Drosophila melanogaster Vha44 (V-type proton ATPase subunit C)

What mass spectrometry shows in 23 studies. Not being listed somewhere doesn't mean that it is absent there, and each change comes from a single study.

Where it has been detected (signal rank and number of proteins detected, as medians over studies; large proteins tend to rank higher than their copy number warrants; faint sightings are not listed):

- midgut	#72 of 1400 (3 studies, 31 to 76)
- prepupa	#220 of 6900 (1 study)
- S2R+ cells	#230 of 4200 (1 study)
- larva	#260 of 5100 (2 studies, 200 to 320)
- preblastoderm embryo extract	#210 of 2500 (1 study)
- head	#320 of 4600 (4 studies, 92 to 330)
- whole body	#290 of 3100 (3 studies, 280 to 420)
- female reproductive tract	#250 of 1700 (1 study)
- trachea	#240 of 700 (1 study)
- testis	#720 of 5700 (1 study)
- flight muscle	#500 of 2200 (1 study)
- embryo	#430 of 1600 (1 study)
- S2 cells	#510 of 1400 (1 study)
- S2 cells (Drosophila melanogaster with Cricket paralysis virus)	#530 of 1400 (1 study)
- male accessory gland	#1000 of 1500 (1 study)

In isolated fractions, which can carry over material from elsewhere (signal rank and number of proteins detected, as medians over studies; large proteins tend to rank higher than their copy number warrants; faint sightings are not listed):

- brain, mitochondria	#150 of 2000 (1 study)
- L2-4 cells, cytoplasm	#320 of 3300 (1 study)
- L2-4 cells, membranes	#350 of 3900 (1 study)
- S2 cells, lipid droplets	#380 of 4100 (1 study)
- L2-4 cells, soluble nuclear extract	#470 of 3800 (1 study)
- L2-4 cells, chromatin	#570 of 3400 (1 study)
- L2-4 cells, final pellet	#670 of 3300 (1 study)

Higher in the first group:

- dissected guts of adult male Drosophila melanogaster | P. entomophila infection (6 h) vs uninfected | 1.8x (n=5)
- dissected guts of adult male Drosophila melanogaster | P. entomophila infection (16 h) vs uninfected | 1.9x (n=5)

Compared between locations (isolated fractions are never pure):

- Drosophila melanogaster | jump muscle vs flight muscle | 1.7x higher (n=2)